## Heparin cofactor 2 (Serpind1), Rattus norvegicus

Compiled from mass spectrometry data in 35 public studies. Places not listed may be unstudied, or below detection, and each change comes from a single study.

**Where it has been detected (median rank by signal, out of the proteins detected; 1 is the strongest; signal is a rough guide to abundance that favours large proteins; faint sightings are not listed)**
  blood plasma; rank 96 of 230 (3 studies, 95 to 100)
  cerebrospinal fluid; rank 300 of 990 (1 study)
  bronchoalveolar lavage fluid; rank 380 of 1100 (1 study)
  left atrium; rank 1100 of 5600 (1 study)
  right atrium; rank 1100 of 5700 (1 study)
  right ventricle; rank 1400 of 5300 (1 study)
  left ventricle; rank 1500 of 5400 (1 study)
  heart; rank 1600 of 4200 (9 studies, middle half 1200 to 2400)
  cochlea; rank 1200 of 2000 (1 study)
  testis; rank 1600 of 2900 (2 studies, 1400 to 1800)
  lung; rank 2200 of 5100 (3 studies, 1200 to 2700)
  heart left ventricle; rank 1800 of 3400 (3 studies, 1200 to 1900)
  liver; rank 1900 of 3400 (9 studies, middle half 1600 to 2000)
  ovary; rank 1700 of 2400 (1 study)
  spinal cord; rank 2700 of 5100 (2 studies, 1100 to 4300)
  trigeminal ganglion; rank 3000 of 4800 (1 study)
  heart primordium; rank 4000 of 7200 (1 study)
  neurointermediate lobe of pituitary; rank 4100 of 7400 (2 studies)
  primitive heart tube; rank 4100 of 7100 (1 study)
  kidney; rank 4600 of 7600 (2 studies, 4200 to 5000)

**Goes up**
  4 h after 13.5 min ischemia-reperfusion vs early time point, without preconditioning, in left ventricular myocardium of adult male Sprague-Dawley rats: 1.8x (n=8)
  pregnancy (day 18 of gestation) vs non-pregnant, in liver of adult female Wistar rats: 1.8x (n=7)
  3 h after oleic acid vs before treatment, in lung tissue of rats: 3.6x (n=3)
  6 h after oleic acid vs before treatment, in lung tissue of rats: 2.9x (n=3)
  cryoapplication spinal cord injury site vs intact (15 h), in spinal cord of adult Sprague-Dawley rats: 12x (n=2)

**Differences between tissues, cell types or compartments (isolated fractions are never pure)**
  defect callus with scaffold vs contralateral bone, non-diabetic rats, 21 days, in femoral bone tissue of rats: 1.6x lower (n=4)
  kidney vs lung, in Rattus norvegicus: 2.8x lower (n=8, technical repeats)
  skeletal muscle vs heart, in Rattus norvegicus: 2.5x lower (n=8, technical repeats)
  testis vs liver, both fresh frozen, in Rattus norvegicus: 1.7x lower (n=4)